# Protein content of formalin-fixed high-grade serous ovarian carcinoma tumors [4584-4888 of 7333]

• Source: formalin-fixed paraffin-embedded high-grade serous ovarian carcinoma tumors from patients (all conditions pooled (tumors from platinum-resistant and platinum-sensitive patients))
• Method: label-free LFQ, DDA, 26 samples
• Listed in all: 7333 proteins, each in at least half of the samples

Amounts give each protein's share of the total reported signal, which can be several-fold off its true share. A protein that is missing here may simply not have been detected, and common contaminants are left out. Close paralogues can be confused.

• GBP5 Guanylate-binding protein 5 — 8.6 ppm, detected in 25 of 26
• ZC2HC1A Zinc finger C2HC domain-containing protein 1A — 8.6 ppm
• EPB41L5 Band 4.1-like protein 5 — 8.6 ppm, detected in 24 of 26
• FXN Frataxin, mitochondrial — 8.6 ppm
• CLYBL Citramalyl-CoA lyase, mitochondrial — 8.6 ppm
• ARHGAP27 Rho GTPase-activating protein 27 — 8.6 ppm
• SFRP2 Secreted frizzled-related protein 2 — 8.6 ppm, detected in 24 of 26
• BIN2 Bridging integrator 2 — 8.6 ppm
• FBXO2 F-box only protein 2 — 8.6 ppm, detected in 25 of 26
• SLC39A14 Metal cation symporter ZIP14 — 8.6 ppm, detected in 25 of 26
• ALG2 Alpha-1,3/1,6-mannosyltransferase ALG2 — 8.6 ppm, detected in 25 of 26
• TRAPPC12 Trafficking protein particle complex subunit 12 — 8.6 ppm
• MEF2D Myocyte-specific enhancer factor 2D — 8.6 ppm
• GABPB1 GA-binding protein subunit beta-1 — 8.6 ppm
• RYR2 Ryanodine receptor 2 — 8.6 ppm, detected in 23 of 26
• RNASEH2B Ribonuclease H2 subunit B — 8.6 ppm
• ADAMTS7 A disintegrin and metalloproteinase with thrombospondin motifs 7 — 8.5 ppm, detected in 19 of 26
• RAB9A Ras-related protein Rab-9A — 8.5 ppm
• RAP2C Ras-related protein Rap-2c — 8.5 ppm, detected in 25 of 26
• USF2 Upstream stimulatory factor 2 — 8.5 ppm, detected in 25 of 26
• TMBIM6 Bax inhibitor 1 — 8.5 ppm
• TXNDC9 Thioredoxin domain-containing protein 9 — 8.5 ppm, detected in 25 of 26
• TMEM245 Transmembrane protein 245 — 8.5 ppm
• DNAJC17 DnaJ homolog subfamily C member 17 — 8.5 ppm
• SURF1 Surfeit locus protein 1 — 8.5 ppm
• WDHD1 WD repeat and HMG-box DNA-binding protein 1 — 8.5 ppm
• LOX Protein-lysine 6-oxidase — 8.4 ppm, detected in 25 of 26
• SENP3 Sentrin-specific protease 3 — 8.4 ppm, detected in 25 of 26
• PCF11 Pre-mRNA cleavage complex 2 protein Pcf11 — 8.4 ppm
• FRYL Protein furry homolog-like — 8.4 ppm
• H0YC42 Tumor protein D52 — 8.4 ppm
• EXOSC5 Exosome complex component RRP46 — 8.4 ppm
• TJAP1 Tight junction-associated protein 1 — 8.4 ppm
• TMCO6 Transmembrane and coiled-coil domain-containing protein 6 — 8.4 ppm, detected in 23 of 26
• TDRKH Tudor and KH domain-containing protein — 8.4 ppm
• ATP9A Probable phospholipid-transporting ATPase IIA — 8.4 ppm
• LUC7L Putative RNA-binding protein Luc7-like 1 — 8.4 ppm
• ABCB6 ATP-binding cassette sub-family B member 6 — 8.4 ppm
• AP1S1 AP-1 complex subunit sigma-1A — 8.4 ppm
• PNKD Probable thioesterase PNKD — 8.4 ppm, detected in 25 of 26
• RASSF2 Ras association domain-containing protein 2 — 8.4 ppm
• Mgu Uroporphyrinogen-III synthase — 8.4 ppm
• RETSAT All-trans-retinol 13,14-reductase — 8.4 ppm
• GTF2E1 General transcription factor IIE subunit 1 — 8.4 ppm, detected in 25 of 26
• GPT2 Alanine aminotransferase 2 — 8.4 ppm, detected in 25 of 26
• GNL3L Guanine nucleotide-binding protein-like 3-like protein — 8.4 ppm
• POLR2D DNA-directed RNA polymerase II subunit RPB4 — 8.4 ppm
• MYO5C Unconventional myosin-Vc — 8.3 ppm, detected in 21 of 26
• PHAX Phosphorylated adapter RNA export protein — 8.3 ppm
• LRRC57 Leucine-rich repeat-containing protein 57 — 8.3 ppm
• ARHGAP12 Rho GTPase-activating protein 12 — 8.3 ppm
• POLR2L DNA-directed RNA polymerases I, II, and III subunit RPABC5 — 8.3 ppm
• NRF1 Nuclear respiratory factor 1 — 8.3 ppm
• MEN1 Menin — 8.3 ppm
• NUDT9 ADP-ribose pyrophosphatase, mitochondrial — 8.3 ppm
• PLEKHA1 Pleckstrin homology domain-containing family A member 1 — 8.3 ppm, detected in 25 of 26
• TBC1D17 TBC1 domain family member 17 — 8.3 ppm
• C19orf25 UPF0449 protein C19orf25 — 8.3 ppm
• RBM19 Probable RNA-binding protein 19 — 8.3 ppm
• BORCS6 BLOC-1-related complex subunit 6 — 8.3 ppm
• CHTF18 Chromosome transmission fidelity protein 18 homolog — 8.3 ppm
• LTBP3 Latent-transforming growth factor beta-binding protein 3 — 8.3 ppm
• EIF1AD Probable RNA-binding protein EIF1AD — 8.3 ppm
• UBP1 Upstream-binding protein 1 — 8.2 ppm, detected in 25 of 26
• PLBD1 Phospholipase B-like 1 — 8.2 ppm
• SUDS3 Sin3 histone deacetylase corepressor complex component SDS3 — 8.2 ppm
• METTL14 N(6)-adenosine-methyltransferase non-catalytic subunit METTL14 — 8.2 ppm
• ALDH3B1 Aldehyde dehydrogenase family 3 member B1 — 8.2 ppm
• SARG Specifically androgen-regulated gene protein — 8.2 ppm, detected in 24 of 26
• AZU1 Azurocidin — 8.2 ppm, detected in 25 of 26
• CYGB Cytoglobin — 8.2 ppm
• SLC33A1 Acetyl-coenzyme A transporter 1 — 8.2 ppm, detected in 25 of 26
• NVL Nuclear valosin-containing protein-like — 8.2 ppm, detected in 25 of 26
• MAGED1 Melanoma-associated antigen D1 — 8.2 ppm, detected in 25 of 26
• MZT2B Mitotic-spindle organizing protein 2B — 8.2 ppm
• RHOT1 Mitochondrial Rho GTPase 1 — 8.2 ppm
• WRN Bifunctional 3'-5' exonuclease/ATP-dependent helicase WRN — 8.2 ppm, detected in 22 of 26
• TCF4 Transcription factor 4 — 8.2 ppm, detected in 23 of 26
• F12 Coagulation factor XII — 8.2 ppm, detected in 25 of 26
• ANAPC4 Anaphase-promoting complex subunit 4 — 8.2 ppm
• CHEK2 Serine/threonine-protein kinase Chk2 — 8.1 ppm
• BCAS3 BCAS3 microtubule associated cell migration factor — 8.1 ppm
• SEPSECS O-phosphoseryl-tRNA(Sec) selenium transferase — 8.1 ppm
• YIPF4 Protein YIPF4 — 8.1 ppm, detected in 23 of 26
• TINAGL1 Tubulointerstitial nephritis antigen-like — 8.1 ppm
• NCAPG Condensin complex subunit 3 — 8.1 ppm, detected in 24 of 26
• CYP27A1 Sterol 26-hydroxylase, mitochondrial — 8.1 ppm
• F8A1 40-kDa huntingtin-associated protein — 8.1 ppm
• RAB29 Ras-related protein Rab-7L1 — 8.1 ppm
• ARHGAP35 Rho GTPase-activating protein 35 — 8.1 ppm
• BCL9L B-cell CLL/lymphoma 9-like protein — 8.1 ppm, detected in 25 of 26
• ABCC4 ATP-binding cassette sub-family C member 4 — 8.1 ppm
• VPS50 Syndetin — 8.1 ppm, detected in 25 of 26
• SMTN Smoothelin — 8.1 ppm
• LDB1 LIM domain-binding protein 1 — 8.1 ppm, detected in 25 of 26
• TRAF2 TNF receptor-associated factor 2 — 8.1 ppm
• ATG4B Cysteine protease ATG4B — 8.1 ppm, detected in 25 of 26
• ZZEF1 Zinc finger ZZ-type and EF-hand domain-containing protein 1 — 8.1 ppm
• IGLV1-51 Immunoglobulin lambda variable 1-51 — 8.1 ppm, detected in 25 of 26
• AP1S2 AP-1 complex subunit sigma-2 — 8.1 ppm
• GTF2A2 Transcription initiation factor IIA subunit 2 — 8.1 ppm, detected in 22 of 26
• CRTC3 CREB-regulated transcription coactivator 3 — 8.1 ppm
• GCFC2 Intron Large complex component GCFC2 — 8.1 ppm
• RPUSD2 Pseudouridylate synthase RPUSD2 — 8.1 ppm, detected in 25 of 26
• CLN5 Bis(monoacylglycero)phosphate synthase CLN5 — 8 ppm, detected in 23 of 26
• REPIN1 DNA-binding protein REPIN1 — 8 ppm, detected in 25 of 26
• GPATCH8 G patch domain-containing protein 8 — 8 ppm
• NUSAP1 Nucleolar and spindle-associated protein 1 — 8 ppm, detected in 25 of 26
• NR3C1 Glucocorticoid receptor — 8 ppm
• ORC4 Origin recognition complex subunit 4 — 8 ppm, detected in 25 of 26
• CCDC51 Mitochondrial potassium channel — 8 ppm, detected in 25 of 26
• POFUT2 GDP-fucose protein O-fucosyltransferase 2 — 8 ppm
• SYNGR1 Synaptogyrin-1 — 8 ppm, detected in 21 of 26
• FASTKD5 FAST kinase domain-containing protein 5, mitochondrial — 8 ppm, detected in 24 of 26
• VEZF1 Vascular endothelial zinc finger 1 — 8 ppm
• HIGD1A HIG1 domain family member 1A, mitochondrial — 8 ppm
• GOLGA7 Golgin subfamily A member 7 — 8 ppm
• NMNAT1 Nicotinamide/nicotinic acid mononucleotide adenylyltransferase 1 — 8 ppm, detected in 25 of 26
• PUM3 Pumilio homolog 3 — 8 ppm, detected in 25 of 26
• COL8A1 Collagen alpha-1(VIII) chain — 8 ppm
• PRKAR2B cAMP-dependent protein kinase type II-beta regulatory subunit — 8 ppm
• ARHGAP25 Rho GTPase-activating protein 25 — 8 ppm
• MLST8 Target of rapamycin complex subunit LST8 — 8 ppm
• PTPN9 Tyrosine-protein phosphatase non-receptor type 9 — 8 ppm
• SH3D19 SH3 domain-containing protein 19 — 7.9 ppm
• PTPRA Receptor-type tyrosine-protein phosphatase alpha — 7.9 ppm, detected in 24 of 26
• MPP1 55 kDa erythrocyte membrane protein — 7.9 ppm, detected in 25 of 26
• RAI1 Retinoic acid-induced protein 1 — 7.9 ppm, detected in 25 of 26
• NCF4 Neutrophil cytosol factor 4 — 7.9 ppm
• THG1L Probable tRNA(His) guanylyltransferase — 7.9 ppm, detected in 25 of 26
• SLU7 Pre-mRNA-splicing factor SLU7 — 7.9 ppm, detected in 25 of 26
• INTS10 Integrator complex subunit 10 — 7.9 ppm
• CRBN Protein cereblon — 7.9 ppm
• AUH Methylglutaconyl-CoA hydratase, mitochondrial — 7.9 ppm
• FGD4 FYVE, RhoGEF and PH domain-containing protein 4 — 7.9 ppm
• DOCK8 Dedicator of cytokinesis protein 8 — 7.9 ppm, detected in 25 of 26
• POLR2I DNA-directed RNA polymerase II subunit RPB9 — 7.9 ppm, detected in 24 of 26
• ITPK1 Inositol-tetrakisphosphate 1-kinase — 7.9 ppm
• MOB2 MOB kinase activator 2 — 7.9 ppm
• FNTB Protein farnesyltransferase subunit beta — 7.8 ppm
• DUSP12 Dual specificity protein phosphatase 12 — 7.8 ppm, detected in 25 of 26
• CLSTN1 Calsyntenin-1 — 7.8 ppm, detected in 25 of 26
• IQSEC1 IQ motif and SEC7 domain-containing protein 1 — 7.8 ppm, detected in 25 of 26
• HSPA13 Heat shock 70 kDa protein 13 — 7.8 ppm
• ARFRP1 ADP-ribosylation factor-related protein 1 — 7.8 ppm, detected in 25 of 26
• SMC6 Structural maintenance of chromosomes protein 6 — 7.8 ppm, detected in 25 of 26
• BCL9 B-cell CLL/lymphoma 9 protein — 7.8 ppm
• EI24 Etoposide-induced protein 2.4 homolog — 7.8 ppm
• CCDC171 Coiled-coil domain-containing protein 171 — 7.8 ppm, detected in 25 of 26
• HPF1 Histone PARylation factor 1 — 7.8 ppm
• POLR3C DNA-directed RNA polymerase III subunit RPC3 — 7.8 ppm, detected in 25 of 26
• VGLL4 Transcription cofactor vestigial-like protein 4 — 7.7 ppm
• ABI3 ABI gene family member 3 — 7.7 ppm, detected in 25 of 26
• TIMP3 Metalloproteinase inhibitor 3 — 7.7 ppm, detected in 22 of 26
• FCGBP IgGFc-binding protein — 7.7 ppm, detected in 24 of 26
• MFAP5 Microfibrillar-associated protein 5 — 7.7 ppm
• GPAA1 GPI-anchor transamidase component GPAA1 — 7.7 ppm, detected in 25 of 26
• CHMP7 Charged multivesicular body protein 7 — 7.7 ppm
• BUD23 18S rRNA (guanine-N(7))-methyltransferase — 7.7 ppm
• PNMA3 Paraneoplastic antigen Ma3 — 7.7 ppm, detected in 24 of 26
• KIRREL1 Kin of IRRE-like protein 1 — 7.7 ppm
• NFIB Nuclear factor 1 B-type — 7.7 ppm, detected in 25 of 26
• PLD1 Phospholipase D1 — 7.7 ppm, detected in 23 of 26
• NFIX Nuclear factor 1 X-type — 7.7 ppm, detected in 24 of 26
• EXOC6 Exocyst complex component 6 — 7.7 ppm
• CENPF Centromere protein F — 7.7 ppm
• AHDC1 Transcription factor Gibbin — 7.7 ppm
• TAF3 Transcription initiation factor TFIID subunit 3 — 7.7 ppm, detected in 18 of 26
• ZNF33B Zinc finger protein 33B — 7.7 ppm, detected in 20 of 26
• SHOC2 Leucine-rich repeat protein SHOC-2 — 7.7 ppm
• PPIP5K2 Inositol hexakisphosphate and diphosphoinositol-pentakisphosphate kinase 2 — 7.7 ppm
• VAMP2 Vesicle-associated membrane protein 2 — 7.7 ppm
• HDAC3 Histone deacetylase 3 — 7.6 ppm
• PPP2CB Serine/threonine-protein phosphatase 2A catalytic subunit beta isoform — 7.6 ppm, detected in 25 of 26
• RBMS2 RNA-binding motif, single-stranded-interacting protein 2 — 7.6 ppm, detected in 25 of 26
• NFATC2 Nuclear factor of activated T-cells, cytoplasmic 2 — 7.6 ppm
• ELOA Elongin-A — 7.6 ppm
• SLC67A1 Solute carrier family 67 member A1 — 7.6 ppm
• GPCPD1 Glycerophosphocholine phosphodiesterase GPCPD1 — 7.6 ppm, detected in 23 of 26
• TTC27 Tetratricopeptide repeat protein 27 — 7.6 ppm
• ARHGAP45 Rho GTPase-activating protein 45 — 7.6 ppm, detected in 25 of 26
• IGKV2-30/IGKV2D-30 Immunoglobulin kappa variable 2-30 — 7.6 ppm, detected in 23 of 26
• IGHV3-49 Immunoglobulin heavy variable 3-49 — 7.6 ppm, detected in 24 of 26
• BTN3A3 Butyrophilin subfamily 3 member A3 — 7.6 ppm
• YIF1B Protein YIF1B — 7.6 ppm
• GCSH Glycine cleavage system H protein, mitochondrial — 7.6 ppm, detected in 25 of 26
• LRRFIP2 Leucine-rich repeat flightless-interacting protein 2 — 7.6 ppm
• MICU1 Calcium uptake protein 1, mitochondrial — 7.6 ppm
• ASCC1 Activating signal cointegrator 1 complex subunit 1 — 7.6 ppm, detected in 25 of 26
• PPP3CB Serine/threonine-protein phosphatase 2B catalytic subunit beta isoform — 7.5 ppm
• NOL10 Nucleolar protein 10 — 7.5 ppm, detected in 25 of 26
• CLIC2 Chloride intracellular channel protein 2 — 7.5 ppm
• IFIH1 Interferon-induced helicase C domain-containing protein 1 — 7.5 ppm
• CMTM6 CKLF-like MARVEL transmembrane domain-containing protein 6 — 7.5 ppm, detected in 25 of 26
• PALD1 Paladin — 7.5 ppm
• OTULIN Ubiquitin thioesterase otulin — 7.5 ppm, detected in 25 of 26
• IFI44 Interferon-induced protein 44 — 7.5 ppm, detected in 25 of 26
• SNX15 Sorting nexin-15 — 7.5 ppm
• LRRC1 Leucine-rich repeat-containing protein 1 — 7.5 ppm
• EXOSC1 Exosome complex component CSL4 — 7.5 ppm, detected in 25 of 26
• UQCR10 Cytochrome b-c1 complex subunit 9 — 7.5 ppm, detected in 25 of 26
• TRIM38 E3 ubiquitin-protein ligase TRIM38 — 7.5 ppm
• DYRK1A Dual specificity tyrosine-phosphorylation-regulated kinase 1A — 7.5 ppm
• FASTKD2 FAST kinase domain-containing protein 2, mitochondrial — 7.5 ppm
• SPNS1 Protein spinster homolog 1 — 7.5 ppm
• LLPH Protein LLP homolog — 7.5 ppm
• NOP53 Ribosome biogenesis protein NOP53 — 7.5 ppm
• ATG5 Autophagy protein 5 — 7.5 ppm
• UBR7 Putative E3 ubiquitin-protein ligase UBR7 — 7.5 ppm
• NUDT16 U8 snoRNA-decapping enzyme — 7.5 ppm
• ASCC2 Activating signal cointegrator 1 complex subunit 2 — 7.4 ppm
• TMEM70 Transmembrane protein 70, mitochondrial — 7.4 ppm, detected in 25 of 26
• COMMD1 COMM domain-containing protein 1 — 7.4 ppm, detected in 25 of 26
• RTN4IP1 NAD(P)H oxidoreductase RTN4IP1, mitochondrial — 7.4 ppm, detected in 25 of 26
• HERC5 E3 ISG15--protein ligase HERC5 — 7.4 ppm, detected in 24 of 26
• STAT5B Signal transducer and activator of transcription 5B — 7.4 ppm
• ISCA1 Iron-sulfur cluster assembly 1 homolog, mitochondrial — 7.4 ppm
• RCOR3 REST corepressor 3 — 7.4 ppm, detected in 24 of 26
• RFT1 Man(5)GlcNAc(2)-PP-dolichol translocation protein RFT1 — 7.4 ppm, detected in 24 of 26
• STON2 Stonin-2 — 7.4 ppm, detected in 24 of 26
• NUAK2 NUAK family SNF1-like kinase 2 — 7.4 ppm, detected in 15 of 26
• MICOS13 MICOS complex subunit MIC13 — 7.4 ppm, detected in 22 of 26
• ZMAT2 Zinc finger matrin-type protein 2 — 7.4 ppm
• MRPS21 Small ribosomal subunit protein bS21m — 7.4 ppm
• MNAT1 CDK-activating kinase assembly factor MAT1 — 7.3 ppm
• VPS37B Vacuolar protein sorting-associated protein 37B — 7.3 ppm
• GALT Galactose-1-phosphate uridylyltransferase — 7.3 ppm, detected in 25 of 26
• SLC27A6 Long-chain fatty acid transport protein 6 — 7.3 ppm, detected in 24 of 26
• CCDC71L Coiled-coil domain-containing protein 71L — 7.3 ppm
• MPDU1 Mannose-P-dolichol utilization defect 1 protein — 7.3 ppm
• INTS12 Integrator complex subunit 12 — 7.3 ppm
• CCNY Cyclin-Y — 7.3 ppm, detected in 24 of 26
• LYSMD2 LysM and putative peptidoglycan-binding domain-containing protein 2 — 7.3 ppm, detected in 25 of 26
• JUNB Transcription factor JunB — 7.3 ppm, detected in 25 of 26
• MED16 Mediator of RNA polymerase II transcription subunit 16 — 7.3 ppm
• DIS3L2 DIS3-like exonuclease 2 — 7.2 ppm
• RAB2B Ras-related protein Rab-2B — 7.2 ppm
• MALT1 Mucosa-associated lymphoid tissue lymphoma translocation protein 1 — 7.2 ppm
• UBE2D1/UBE2D4 Ubiquitin-conjugating enzyme E2 D1 — 7.2 ppm, detected in 24 of 26
• FANCI Fanconi anemia group I protein — 7.2 ppm, detected in 23 of 26
• NUDT10/NUDT11 Diphosphoinositol polyphosphate phosphohydrolase 3-alpha — 7.2 ppm
• HVCN1 Voltage-gated hydrogen channel 1 — 7.2 ppm, detected in 23 of 26
• COL16A1 Collagen alpha-1(XVI) chain — 7.2 ppm, detected in 24 of 26
• ME1 NADP-dependent malic enzyme — 7.2 ppm, detected in 25 of 26
• ADARB1 Double-stranded RNA-specific editase 1 — 7.2 ppm
• AFTPH Aftiphilin — 7.2 ppm
• EPN2 Epsin-2 — 7.2 ppm
• NOC4L Nucleolar complex protein 4 homolog — 7.2 ppm, detected in 25 of 26
• IGF1R Insulin-like growth factor 1 receptor — 7.2 ppm
• MTMR12 Myotubularin-related protein 12 — 7.2 ppm
• FUCA2 Plasma alpha-L-fucosidase — 7.2 ppm
• MT-ND1 NADH-ubiquinone oxidoreductase chain 1 — 7.2 ppm, detected in 25 of 26
• COBLL1 Cordon-bleu protein-like 1 — 7.1 ppm
• STX3 Syntaxin-3 — 7.1 ppm
• CIC Protein capicua homolog — 7.1 ppm, detected in 25 of 26
• C1orf122 Uncharacterized protein C1orf122 — 7.1 ppm
• EFHD1 EF-hand domain-containing protein D1 — 7.1 ppm, detected in 24 of 26
• PTPN2 Tyrosine-protein phosphatase non-receptor type 2 — 7.1 ppm
• PLEK Pleckstrin — 7.1 ppm, detected in 23 of 26
• AP1M2 AP-1 complex subunit mu-2 — 7.1 ppm, detected in 21 of 26
• CFAP298 Cilia- and flagella-associated protein 298 — 7.1 ppm
• NECAP1 Adaptin ear-binding coat-associated protein 1 — 7.1 ppm, detected in 25 of 26
• LARP4 La-related protein 4 — 7.1 ppm
• ZCCHC3 Zinc finger CCHC domain-containing protein 3 — 7.1 ppm, detected in 25 of 26
• CCNK Cyclin-K — 7.1 ppm
• MSR1 Macrophage scavenger receptor types I and II — 7.1 ppm
• TMC4 Voltage-gated chloride channel TMC4 — 7.1 ppm, detected in 24 of 26
• MT-ND5 NADH-ubiquinone oxidoreductase chain 5 — 7.1 ppm, detected in 25 of 26
• ABRACL Costars family protein ABRACL — 7.1 ppm, detected in 24 of 26
• MRPS14 Small ribosomal subunit protein uS14m — 7.1 ppm, detected in 25 of 26
• DIPK2A Divergent protein kinase domain 2A — 7.1 ppm
• DOCK6 Dedicator of cytokinesis protein 6 — 7.1 ppm
• PIP4P1 Type 1 phosphatidylinositol 4,5-bisphosphate 4-phosphatase — 7 ppm, detected in 23 of 26
• EEF1A2 Elongation factor 1-alpha 2 — 7 ppm, detected in 22 of 26
• STK39 STE20/SPS1-related proline-alanine-rich protein kinase — 7 ppm
• FRG1 Protein FRG1 — 7 ppm, detected in 25 of 26
• BCL7C B-cell CLL/lymphoma 7 protein family member C — 7 ppm, detected in 24 of 26
• CARD19 Caspase recruitment domain-containing protein 19 — 7 ppm, detected in 25 of 26
• UBE2Q1 Ubiquitin-conjugating enzyme E2 Q1 — 7 ppm
• NAA35 N-alpha-acetyltransferase 35, NatC auxiliary subunit — 7 ppm
• EMC4 ER membrane protein complex subunit 4 — 7 ppm, detected in 25 of 26
• RIOX2 Ribosomal oxygenase 2 — 7 ppm, detected in 25 of 26
• GRAMD4 GRAM domain-containing protein 4 — 7 ppm
• CCZ1/CCZ1B Vacuolar fusion protein CCZ1 homolog — 7 ppm
• URB2 Unhealthy ribosome biogenesis protein 2 homolog — 7 ppm
• XPR1 Solute carrier family 53 member 1 — 7 ppm, detected in 25 of 26
• HEATR6 HEAT repeat-containing protein 6 — 7 ppm
• USP4 Ubiquitin carboxyl-terminal hydrolase 4 — 7 ppm, detected in 24 of 26
• KIF13A Kinesin-like protein KIF13A — 7 ppm
• SHKBP1 SH3KBP1-binding protein 1 — 7 ppm
• IGF2 Insulin-like growth factor 2 — 7 ppm, detected in 19 of 26
• COPZ2 Coatomer subunit zeta-2 — 7 ppm, detected in 25 of 26
• NOB1 RNA-binding protein NOB1 — 7 ppm, detected in 25 of 26
• ENG Endoglin — 7 ppm
• FAM120B Constitutive coactivator of peroxisome proliferator-activated receptor gamma — 6.9 ppm
• PPFIBP2 Liprin-beta-2 — 6.9 ppm
• BAD Bcl2-associated agonist of cell death — 6.9 ppm
• OSBPL11 Oxysterol-binding protein-related protein 11 — 6.9 ppm
• KCMF1 E3 ubiquitin-protein ligase KCMF1 — 6.9 ppm
• PARVG Gamma-parvin — 6.9 ppm
• TRIP4 Activating signal cointegrator 1 — 6.9 ppm, detected in 25 of 26
• DMAC1 Distal membrane-arm assembly complex protein 1 — 6.9 ppm, detected in 23 of 26
• PAXBP1 PAX3- and PAX7-binding protein 1 — 6.9 ppm, detected in 25 of 26
• ABCB10 ATP-binding cassette sub-family B member 10, mitochondrial — 6.9 ppm, detected in 25 of 26
• ORC5 Origin recognition complex subunit 5 — 6.9 ppm